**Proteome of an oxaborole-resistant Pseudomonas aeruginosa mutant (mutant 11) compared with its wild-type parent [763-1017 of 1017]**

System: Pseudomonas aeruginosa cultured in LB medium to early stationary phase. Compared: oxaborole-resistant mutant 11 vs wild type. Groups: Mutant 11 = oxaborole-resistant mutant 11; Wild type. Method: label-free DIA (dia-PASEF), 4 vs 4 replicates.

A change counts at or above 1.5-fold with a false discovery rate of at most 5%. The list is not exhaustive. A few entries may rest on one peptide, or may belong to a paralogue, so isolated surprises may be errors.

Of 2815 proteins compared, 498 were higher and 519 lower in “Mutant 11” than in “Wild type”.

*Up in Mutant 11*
gene	accession	name	factor	same direction in
PA3950	Q9HX66	Probable ATP-dependent RNA helicase	1.6×	4/4
hisD	Q9HVW9	Histidinol dehydrogenase	1.6×	4/4
PA0507	Q9I611	Probable acyl-CoA dehydrogenase	1.6×	4/4
purK	P72158	N5-carboxyaminoimidazole ribonucleotide synthase	1.6×	4/4
pta	Q9I5A5	Phosphate acetyltransferase	1.6×	4/4
rhlE	Q9I689	ATP-dependent RNA helicase RhlE	1.6×	4/4
phhA	P43334	Phenylalanine-4-hydroxylase	1.6×	4/4
PA3789	G3XCX0	PepSY domain-containing protein	1.6×	4/4
wspD	Q9HXT6	CheW-like domain-containing protein	1.6×	4/4
PA3356	Q9HYP0	GS catalytic domain-containing protein	1.6×	4/4
carB	P38100	Carbamoyl phosphate synthase large chain	1.6×	4/4
PA5432	Q9HTD4	Probable acetyltransferase	1.6×	4/4
PA3212	Q9HZ28	Probable ATP-binding component of ABC transporter	1.6×	4/4
gdhA	Q9HVJ7	Glutamate dehydrogenase	1.6×	4/4
icmP	Q9HW32	Insulin-cleaving metalloproteinase outer membrane protein	1.6×	4/4
argS	Q9HUC8	Arginine--tRNA ligase	1.6×	4/4
trxB1	Q9I0M2	Thioredoxin reductase	1.6×	4/4
ilvA2	Q9I418	L-threonine dehydratase	1.6×	4/4
PA2764	Q9I079	AB hydrolase-1 domain-containing protein	1.6×	4/4
rpsO	Q9HV58	Small ribosomal subunit protein uS15	1.6×	4/4
gcvT	Q9HTX5	Aminomethyltransferase	1.6×	4/4
gph1	Q9S586	Phosphoglycolate phosphatase 1	1.6×	4/4
sdhA	Q9I3D5	Succinate dehydrogenase flavoprotein subunit	1.6×	4/4
PA3613	Q9HY13	Xylulose 5-phosphate/Fructose 6-phosphate phosphoketolase N-terminal domain-containing protein	1.6×	4/4
rnt	Q9HY82	Ribonuclease T	1.6×	4/4
rplM	Q9HVY2	Large ribosomal subunit protein uL13	1.6×	4/4
truB	P72154	tRNA pseudouridine synthase B	1.6×	4/4
pheC	Q01269	Cyclohexadienyl dehydratase	1.6×	4/4
PA3465	Q9HYE1	Major facilitator superfamily (MFS) profile domain-containing protein	1.6×	4/4
argF	P11724	Ornithine carbamoyltransferase, anabolic	1.6×	4/4
folC	Q9HZA8	tetrahydrofolate synthase	1.6×	4/4
tusC	Q9I0N2	Protein TusC homolog	1.6×	4/4
pilC	P22609	Type IV pilus assembly protein PilC	1.6×	4/4
PA0448	Q9I670	Probable transcriptional regulator	1.6×	4/4
PA0941	Q9I517	Thioredoxin-like fold domain-containing protein	1.6×	4/4
narX	G3XD66	Sensor protein	1.6×	4/4
rsgA	Q9HUL3	Small ribosomal subunit biogenesis GTPase RsgA	1.6×	4/4
pyrD	Q9HZF8	Dihydroorotate dehydrogenase (quinone)	1.6×	4/4
PA3140	Q9HZ87	Helix-hairpin-helix DNA-binding motif class 1 domain-containing protein	1.6×	4/4
recR	Q9I3H9	Recombination protein RecR	1.6×	4/4
lipA	Q9HX25	Lipoyl synthase	1.6×	4/4
PA3413	Q9HYJ2	YebG family protein	1.6×	4/4
opgH	Q9HUA6	Glucans biosynthesis glucosyltransferase H	1.6×	4/4
PA0620	G3XD71	Probable bacteriophage protein	1.6×	4/4
recQ	Q9HYQ1	DNA helicase	1.6×	4/4
PA3778	Q9HXL7	Probable transcriptional regulator	1.6×	4/4
secY	Q9HWF5	Protein translocase subunit SecY	1.6×	4/4
PA3859	Q9HXE7	Carboxylesterase	1.6×	4/4
rpsT	Q9HVM1	Small ribosomal subunit protein bS20	1.6×	4/4
iscS	Q9HXI8	Cysteine desulfurase IscS	1.6×	4/4
hisH1	Q9HU42	Imidazole glycerol phosphate synthase subunit HisH 1	1.6×	4/4
kdsB	Q9HZM5	3-deoxy-manno-octulosonate cytidylyltransferase	1.6×	4/4
tgt	Q9HXH9	Queuine tRNA-ribosyltransferase	1.6×	4/4
tolB	P50601	Tol-Pal system protein TolB	1.6×	4/4
pckA	Q9HTZ7	Phosphoenolpyruvate carboxykinase (ATP)	1.6×	4/4
PA5152	Q9HU32	Probable ATP-binding component of ABC transporter	1.6×	4/4
PA5248	Q9HTU6	Cytochrome c domain-containing protein	1.6×	4/4
PA2956	Q9HZP2	Radical SAM core domain-containing protein	1.5×	4/4
etfB	Q9HZP6	Electron transfer flavoprotein subunit beta	1.5×	4/4
fabV	Q9HZP8	Enoyl-[acyl-carrier-protein] reductase [NADH]	1.5×	4/4
PA0937	Q9I521	DUF2058 domain-containing protein	1.5×	4/4
PA2682	Q9I0F6	carboxymethylenebutenolidase	1.5×	4/4
slyX	Q9I4Z9	Protein SlyX homolog	1.5×	4/4
ftsH	Q9HV48	ATP-dependent zinc metalloprotease FtsH	1.5×	4/4
PA5291	Q9HTR3	Probable choline transporter	1.5×	4/4
cysH	O05927	Adenosine 5'-phosphosulfate reductase	1.5×	4/4
PA1807	Q9I2T7	Probable ATP-binding component of ABC transporter	1.5×	4/4
pilM	G3XD28	Type IV pilus inner membrane component PilM	1.5×	4/4
eda	O68283	2-dehydro-3-deoxy-phosphogluconate aldolase	1.5×	4/4
rpoC	Q9HWC9	DNA-directed RNA polymerase subunit beta'	1.5×	4/4
glyA1	Q9HTE9	Serine hydroxymethyltransferase 1	1.5×	4/4
PA4180	Q9HWK1	Probable acetolactate synthase large subunit	1.5×	4/4
fruK	Q9HY56	Phosphofructokinase	1.5×	4/4
dcd	Q9HYC9	dCTP deaminase	1.5×	4/4
purA	Q9HUM6	Adenylosuccinate synthetase	1.5×	4/4
PA4684	Q9HVB1	DUF3375 domain-containing protein	1.5×	4/4
PA2828	Q9I015	alanine transaminase	1.5×	4/4
infB	Q9HV55	Translation initiation factor IF-2	1.5×	4/4
fruR	Q9HY54	Fructose transport system repressor FruR	1.5×	4/4
fimV	Q9HZA6	Motility hub protein FimV	1.5×	4/4
nirJ	G3XD10	Heme d1 biosynthesis protein NirJ	1.5×	4/4
PA0217	Q9I6S1	Probable transcriptional regulator	1.5×	4/4
PA0128	Q9I704	Alkylphosphonate utilization protein	1.5×	4/4
PA0833	Q9I5A7	OmpA-like domain-containing protein	1.5×	4/4
rlmH	Q9HX23	Ribosomal RNA large subunit methyltransferase H	1.5×	4/4
PA1750	Q9I2Y7	Phospho-2-dehydro-3-deoxyheptonate aldolase	1.5×	4/4
hcp1	Q9I747	Protein hcp1	1.5×	4/4
phoQ	Q9I4F8	Two-component sensor PhoQ	1.5×	4/4
PA4636	Q9HVF5	Phospholipid/glycerol acyltransferase domain-containing protein	1.5×	4/4
tig	Q9I2U2	Trigger factor	1.5×	4/4
gcdH	Q9I671	glutaryl-CoA dehydrogenase (ETF)	1.5×	4/4
pilB	P22608	Type IV pilus assembly ATPase PilB	1.5×	4/4
rplN	Q9HWE5	Large ribosomal subunit protein uL14	1.5×	4/4
groES	P30720	Co-chaperonin GroES	1.5×	4/4
selA	Q9HV01	L-seryl-tRNA(Sec) selenium transferase	1.5×	4/4
PA5135	Q9HU49	Divergent polysaccharide deacetylase family protein	1.5×	4/4
PA2436	Q9I146	Secreted protein	1.5×	4/4
hemC	Q60169	Porphobilinogen deaminase	1.5×	4/4
PA4963	Q9HUK2	ABC-type transport auxiliary lipoprotein component domain-containing protein	1.5×	4/4
ccoN2	Q9I3G0	cytochrome-c oxidase	1.5×	4/4

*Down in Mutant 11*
gene	accession	description	factor	same direction in
oprG	Q9HWW1	Outer membrane protein OprG	1.8×	4/4
PA1673	Q9I352	Bacteriohemerythrin	1.8×	4/4
ampD	G3XCW9	1,6-anhydro-N-acetylmuramyl-L-alanine amidase AmpD	1.8×	4/4
map	Q9HXY1	Methionine aminopeptidase	1.8×	4/4
prpD	Q9I5E6	2-methylcitrate dehydratase	1.8×	4/4
trxA	Q9X2T1	Thioredoxin	1.8×	4/4
PA1730	Q9I307	Circularly permuted ATP-grasp type 2 domain-containing protein	1.8×	4/4
moaB2	Q9HZH7	Molybdenum cofactor biosynthesis protein B	1.8×	4/4
pilP	G3XCX7	Type IV pilus inner membrane component PilP	1.8×	4/4
PA3833	Q9HXH1	DNA polymerase III subunit chi	1.8×	4/4
metF	Q9I687	Methylenetetrahydrofolate reductase	1.8×	4/4
lap	Q9HZQ8	Aminopeptidase	1.8×	4/4
PA3419	Q9HYI6	UPF0162 protein PA3419	1.8×	4/4
trxB2	Q9I592	Thioredoxin reductase	1.8×	4/4
PA3042	Q9HZG6	Uncharacterized protein	1.7×	4/4
PA0118	Q9I714	2-hydroxychromene-2-carboxylate isomerase	1.7×	4/4
PA1896	Q9I2K1	Uncharacterized protein	1.7×	4/4
PA0879	Q9I566	Probable acyl-CoA dehydrogenase	1.7×	4/4
ambE	Q9I1H3	AMB antimetabolite synthetase AmbE	1.7×	4/4
PA3423	Q9HYI2	Probable transcriptional regulator	1.7×	4/4
murE	Q59650	UDP-N-acetylmuramoyl-L-alanyl-D-glutamate--2,6-diaminopimelate ligase	1.7×	4/4
PA3255	Q9HYY5	Phosphoserine phosphatase	1.7×	4/4
PA5310	Q9HTP4	PLD phosphodiesterase domain-containing protein	1.7×	4/4
PA2541	Q9I0U3	Probable CDP-alcohol phosphatidyltransferase	1.7×	4/4
PA4497	Q9HVS4	Tripeptide-binding protein	1.7×	4/4
sstT	Q9I273	Serine/threonine transporter SstT	1.7×	4/4
napA	Q9I4G3	Periplasmic nitrate reductase	1.7×	4/4
eutB	Q9HX03	Ethanolamine ammonia-lyase large subunit	1.7×	4/4
pqsH	Q9I0Q0	2-heptyl-3-hydroxy-4(1H)-quinolone synthase	1.7×	4/4
PA3808	Q51384	Uncharacterized protein PA3808	1.7×	4/4
astA	P80357	Arginine N-succinyltransferase subunit alpha	1.7×	4/4
speC	Q9HVQ3	ornithine decarboxylase	1.7×	4/4
rmlD	Q9HU23	dTDP-4-dehydrorhamnose reductase	1.7×	4/4
rimM	Q9HXQ0	Ribosome maturation factor RimM	1.7×	4/4
PA2662	Q9I0H6	Short-chain dehydrogenase	1.7×	4/4
PA3076	Q9HZD2	PET hydrolase-like domain-containing protein	1.7×	4/4
PA3846	Q9HXG0	Isochorismatase-like domain-containing protein	1.7×	4/4
xcpX	Q00518	Type II secretion system protein K	1.7×	4/4
ihfA	Q51472	Integration host factor subunit alpha	1.7×	4/4
chpB	G3XD63	protein-glutamate methylesterase	1.7×	4/4
PA0746	Q9I5I3	Probable acyl-CoA dehydrogenase	1.7×	4/4
PA0493	Q9I625	Biotin carboxyl carrier protein of acetyl-CoA carboxylase	1.7×	4/4
aprD	Q03024	Alkaline protease secretion ATP-binding protein AprD	1.7×	4/4
oprE	G3XDA5	Anaerobically-induced outer membrane porin OprE	1.7×	4/4
nrdR	Q9HWX1	Transcriptional repressor NrdR	1.7×	4/4
PA1182	Q9I4F6	Probable transcriptional regulator	1.7×	4/4
PA0459	Q9I659	Probable ClpA/B protease ATP binding subunit	1.7×	4/4
nirM	P00099	Cytochrome c-551	1.7×	4/4
PA1137	Q9I4J8	Probable oxidoreductase	1.7×	4/4
PA1728	Q9I309	Regulator of ribonuclease activity B domain-containing protein	1.7×	4/4
PA3416	Q9HYI9	Probable pyruvate dehydrogenase E1 component, beta chain	1.7×	4/4
PA2417	Q9I164	Probable transcriptional regulator	1.7×	4/4
PA2448	Q9I134	Amidohydrolase 3 domain-containing protein	1.7×	4/4
PA3135	Q9HZ90	Probable transcriptional regulator	1.7×	4/4
lpdV	Q9I1L9	Dihydrolipoyl dehydrogenase	1.7×	4/4
PA3756	Q9HXN9	L,D-transpeptidase catalytic domain-containing protein	1.7×	4/4
PA1027	Q9I4U7	aldehyde dehydrogenase (NAD(+))	1.7×	4/4
PA3446	Q9HYG0	NADPH-dependent FMN reductase-like domain-containing protein	1.7×	3/3
lpxH	Q9I2V0	UDP-2,3-diacylglucosamine hydrolase	1.7×	4/4
PA0295	Q9I6J6	Probable periplasmic polyamine binding protein	1.7×	4/4
fadD2	Q9HYU3	Long-chain-fatty-acid--CoA ligase	1.7×	3/3
PA3190	Q9HZ48	Probable binding protein component of ABC sugar transporter	1.7×	4/4
ahcY	Q9I685	Adenosylhomocysteinase	1.6×	4/4
nosZ	Q9HYL2	Nitrous-oxide reductase	1.6×	4/4
modC	Q9I2N4	Molybdenum import ATP-binding protein ModC	1.6×	4/4
PA0399	Q9I6A1	cysteine synthase	1.6×	4/4
PA3459	Q9HYE7	asparagine synthase (glutamine-hydrolyzing)	1.6×	4/4
PA2699	Q9I0E3	Amidohydrolase 3 domain-containing protein	1.6×	4/4
PA0745	Q9I5I4	Probable enoyl-CoA hydratase/isomerase	1.6×	4/4
PA4022	Q9HX05	Probable aldehyde dehydrogenase	1.6×	4/4
PA2841	Q9I002	Probable enoyl-CoA hydratase/isomerase	1.6×	4/4
PA1288	Q9I456	Probable outer membrane protein	1.6×	4/4
PA1158	Q9I4H9	histidine kinase	1.6×	4/4
PA2707	Q9I0D5	AAA+ ATPase domain-containing protein	1.6×	4/4
PA0467	Q9I651	GST N-terminal domain-containing protein	1.6×	4/4
ydiU	Q9HUE6	Protein nucleotidyltransferase YdiU	1.6×	4/4
PA3668	Q9HXX2	Fe-S metabolism associated domain-containing protein	1.6×	4/4
prpC	Q9I5E3	Citrate synthase	1.6×	4/4
PA0329	Q9I6G2	UPF0339 protein PA0329	1.6×	4/4
rmlC	Q9HU21	dTDP-4-dehydrorhamnose 3,5-epimerase	1.6×	4/4
PA3965	Q9HX51	Probable transcriptional regulator	1.6×	4/4
PA0541	Q9I5Z5	Cytochrome c	1.6×	4/4
PA1240	Q9I498	Probable enoyl-CoA hydratase/isomerase	1.6×	4/4
PA3882	Q9HXD0	Methyltransferase type 11 domain-containing protein	1.6×	4/4
PA5285	Q9HTR9	Transcriptional regulator SutA RNAP-binding domain-containing protein	1.6×	4/4
PA3052	Q9HZF6	Uncharacterized protein	1.6×	4/4
PA1307	Q9I437	Glutamine amidotransferase type-2 domain-containing protein	1.6×	4/4
PA3535	Q9HY75	Probable serine protease	1.6×	4/4
PA4331	Q9HW70	Probable ferredoxin reductase	1.6×	4/4
surA	Q9I5U3	Chaperone SurA	1.6×	4/4
vfr	P55222	cAMP-activated global transcriptional regulator Vfr	1.6×	4/4
aruC	O30508	Succinylornithine transaminase/acetylornithine aminotransferase	1.6×	4/4
PA5529	Q9HT44	Probable sodium/proton antiporter	1.6×	4/4
PA2216	Q9I1Q1	FAH family protein	1.6×	4/4
PA1760	Q9I2X9	Probable transcriptional regulator	1.6×	4/4
nirD	P95412	Siroheme decarboxylase NirD subunit	1.6×	3/3
PA3940	Q9HX76	Probable DNA binding protein	1.6×	4/4
rne	Q9HZM8	Ribonuclease E	1.6×	4/4
rbsB	Q9I2F8	D-ribose/D-allose-binding protein	1.6×	4/4
gdhB	Q9HZE0	NAD-specific glutamate dehydrogenase	1.6×	4/4
PA4348	Q9HW53	Metallo-beta-lactamase domain-containing protein	1.6×	4/4
PA1500	Q9I3L2	Probable oxidoreductase	1.6×	4/4
wbpX	G3XCU3	Glycosyltransferase WbpX	1.6×	4/4
adk	Q9HXV4	Adenylate kinase	1.6×	4/4
bauC	Q9I702	Malonate-semialdehyde dehydrogenase	1.6×	4/4
nosL	Q9HYK8	NosL protein	1.6×	4/4
PA1734	Q9I303	Cytochrome c domain-containing protein	1.6×	4/4
PA1323	Q9I421	DUF883 domain-containing protein	1.6×	4/4
PA3415	Q9HYJ0	Dihydrolipoamide acetyltransferase component of pyruvate dehydrogenase complex	1.6×	4/4
PA3995	Q9HX26	Probable transcriptional regulator	1.6×	4/4
dhcA	Q9I2B0	3-oxoadipate CoA-transferase	1.6×	4/4
PA1837	Q9I2Q8	DUF934 domain-containing protein	1.6×	4/4
PA4699	Q9HV97	Uncharacterized protein	1.6×	4/4
PA5437	Q9HTC9	Probable transcriptional regulator	1.6×	4/4
PA1943	Q9I2G1	N-acetyltransferase domain-containing protein	1.6×	4/4
fahA	Q9I2A2	fumarylacetoacetase	1.6×	4/4
hemD	P48246	Uroporphyrinogen-III synthase	1.6×	4/4
srkA	Q9I632	Stress response kinase A	1.6×	4/4
PA3699	Q9HXU1	Probable transcriptional regulator	1.6×	4/4
spuD	Q9I6J1	Putrescine-binding periplasmic protein SpuD	1.6×	4/4
PA1810	Q9I2T4	Probable binding protein component of ABC transporter	1.6×	4/4
aotM	G3XCZ5	Histidine/lysine/arginine/ornithine transport system permease protein HisM	1.6×	4/4
PA4145	Q9HWN6	Probable transcriptional regulator	1.6×	4/4
PA5150	Q9HU34	Probable short-chain dehydrogenase	1.5×	4/4
PA4312	Q9HW89	DUF2334 domain-containing protein	1.5×	4/4
popB	Q9I324	Translocator protein PopB	1.5×	3/3
PA4079	Q9HWU9	Probable dehydrogenase	1.5×	4/4
gmd	Q51366	GDP-mannose 4,6-dehydratase	1.5×	4/4
PA3040	Q9HZG8	DUF883 domain-containing protein	1.5×	4/4
katA	O52762	Catalase A	1.5×	4/4
metY	Q9HUE4	Homocysteine synthase	1.5×	4/4
kdpB	P57698	Potassium-transporting ATPase ATP-binding subunit	1.5×	3/3
PA0906	Q9I551	Probable transcriptional regulator	1.5×	4/4
sbcB	Q9HW85	Exodeoxyribonuclease I	1.5×	4/4
PA1043	Q9I4T1	Collagen-like protein	1.5×	3/3
pqsD	P20582	Anthraniloyl-CoA anthraniloyltransferase	1.5×	4/4
PA5488	Q9HT83	Endonuclease/exonuclease/phosphatase domain-containing protein	1.5×	4/4
oprB	Q51485	Porin B	1.5×	4/4
PA3682	Q9HXV8	Isocitrate lyase/phosphoenolpyruvate mutase family protein	1.5×	4/4
PA4434	Q9HVY1	Probable oxidoreductase	1.5×	4/4
PA1474	Q9I3N8	Flagellar hook-length control protein-like C-terminal domain-containing protein	1.5×	4/4
np20	Q9HT74	Transcriptional regulator np20	1.5×	4/4
xdhA	Q9I3I9	Xanthine dehydrogenase	1.5×	3/3
dadA1	Q9HTQ0	D-amino acid dehydrogenase 1	1.5×	4/4
ppiA	Q59641	Peptidyl-prolyl cis-trans isomerase A	1.5×	4/4
ambD	Q9I1H2	AmbD	1.5×	4/4
PA1655	Q9I370	Probable glutathione S-transferase	1.5×	4/4
PA5133	Q9HU51	Peptidase M23 domain-containing protein	1.5×	4/4
PA2419	Q9I162	Probable hydrolase	1.5×	4/4
PA3259	Q9HYY1	Sel1 repeat family protein	1.5×	4/4
liuC	Q9I298	3-methylglutaconyl-CoA hydratase	1.5×	4/4
PA3883	Q9HXC9	Probable short-chain dehydrogenase	1.5×	4/4
PA2552	Q9I0T2	Probable acyl-CoA dehydrogenase	1.5×	4/4
ubiG	Q9HZ63	Ubiquinone biosynthesis O-methyltransferase	1.5×	4/4
nqrA	Q9HZK6	Na(+)-translocating NADH-quinone reductase subunit A	1.5×	4/4